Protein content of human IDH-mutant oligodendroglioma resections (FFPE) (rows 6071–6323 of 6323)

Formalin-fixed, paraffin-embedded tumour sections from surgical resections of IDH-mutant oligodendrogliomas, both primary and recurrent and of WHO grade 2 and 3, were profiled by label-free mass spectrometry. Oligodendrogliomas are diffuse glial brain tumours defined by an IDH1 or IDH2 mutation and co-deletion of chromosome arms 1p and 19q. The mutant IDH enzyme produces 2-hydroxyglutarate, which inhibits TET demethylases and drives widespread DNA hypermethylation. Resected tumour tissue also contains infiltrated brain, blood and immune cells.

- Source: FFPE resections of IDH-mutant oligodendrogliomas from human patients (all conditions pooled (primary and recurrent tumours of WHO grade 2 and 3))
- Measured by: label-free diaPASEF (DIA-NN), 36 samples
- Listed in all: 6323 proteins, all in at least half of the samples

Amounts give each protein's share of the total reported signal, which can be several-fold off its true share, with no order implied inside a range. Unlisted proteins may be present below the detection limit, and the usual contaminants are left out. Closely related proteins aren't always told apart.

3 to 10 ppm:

- ABCD4
- ADCY9
- AIFM2
- AKAP13
- AKAP8
- AMOTL2
- APAF1
- APOBEC3B
- APOC2
- APTX
- ARMH3
- ARRDC1
- ASAP3
- AVEN
- B3GNT9
- BBS7
- BIN2
- BLTP3A
- BLTP3B
- BMP7
- BNIP3
- BRD7
- BTN2A1
- C19orf47
- CACHD1
- CACNA1B
- CACNA1C
- CASTOR1
- CCNK
- CD99L2
- CDC123
- CDK12
- CEP44
- CGREF1
- CHD8
- CNR1
- CNST
- COBL
- COL21A1
- CPXM1
- CTSF
- CUSTOS
- DCP1A
- DDX60
- DERPC
- DHPS
- DNAAF10
- DOP1A
- DPH2
- DRAP1
- DXO
- EEIG1
- ELF1
- EMC8
- EPC2
- ESS2
- EXOSC3
- F5
- FAM117B
- FAM131B
- FBLN2
- FGD3
- FHIP2A
- FKBP7
- FLT1
- FLVCR2
- FMC1
- FOXO3
- GAREM2
- GCHFR
- GFER
- GLE1
- GOLPH3
- GPRASP2
- GPRIN3
- GRIK3
- GRK3
- HERPUD2
- HPR
- ICMT
- ID1
- IFT70A
- IGF2BP2
- IGLV6-57
- INTS2
- IQCB1
- ISG20
- IVNS1ABP
- KAT8
- KBTBD2
- KCND1
- KCNN2
- KCTD8
- KDM6A
- KEL
- KIF1C
- KIFC1
- KTI12
- KXD1
- LCMT2
- LCP2
- LGI4
- LONRF2
- LRCH2
- LRCH4
- LRRC41
- LRRC73
- LRRTM1
- LSP1
- LYAR
- MAML2
- MAP7D2
- MARK4
- MCF2L
- MELTF
- MFSD6
- MIDEAS
- MPHOSPH10
- MRPL32
- MRPL33
- MRPS10
- MRPS24
- MSTO1
- MTHFR
- MTIF3
- MYT1
- NAT8L
- NAV2
- NDC1
- NOL3
- NR2C2
- NSUN5
- NUDT18
- NUFIP2
- NXT1
- OGFOD1
- ORC3
- OSBPL10
- OSBPL3
- OXLD1
- P4HA2
- PARP2
- PAXIP1
- PDE8A
- PHF21A
- PLCH2
- PLEK
- PLOD2
- PLXND1
- POLR2M
- POLR3B
- POU2F1
- PPP2R1B
- PPP2R2C
- PRICKLE2
- PROC
- PRR18
- PRRC2B
- PTP4A3
- PTPRO
- PURG
- RAB27A
- RABGGTB
- RAI14
- RALBP1
- RBBP6
- RBM7
- RCOR2
- RGS14
- RIPK2
- RPP25L
- RPUSD2
- RRM2
- RTF1
- SCAF1
- SCN1A
- SDF2L1
- SELENON
- SEPHS2
- SHANK1
- SHARPIN
- SHOX2
- SHROOM2
- SLC2A13
- SLC7A10
- SMARCAD1
- SMC4
- SNX21
- SOX13
- SP2
- SPHKAP
- STS
- SUMF1
- SUPT7L
- SYDE1
- SZRD1
- TAB2
- TAB3
- TDRD3
- TGFB1
- TMEM209
- TNFAIP1
- TNRC6B
- TOMM5
- TOR1AIP2
- TPST1
- TRIP10
- TRMT1L
- TRPC4AP
- TSPYL2
- TTYH3
- TWNK
- TXLNA
- TXNDC9
- TYRO3
- TYSND1
- UCK2
- UNC13B
- UPF3B
- URI1
- USP16
- USP25
- USP30
- VRK3
- WAC
- WAPL
- WASH3P/WASH2P
- WIPF3
- WSB2
- WWC1
- XKR4
- XKR7
- YRDC
- ZC3H11A
- ZG16B
- ZGPAT
- ZHX1
- ZNF316
- ZNF532
- ZNF629

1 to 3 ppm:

- ATN1
- CEACAM1
- CPSF4
- FOXK2
- INTS8
- LAGE3
- PDE3A
- SALL2
- SLAIN2
- TRIM65
- WASHC2C
- YAP1
- ZNF185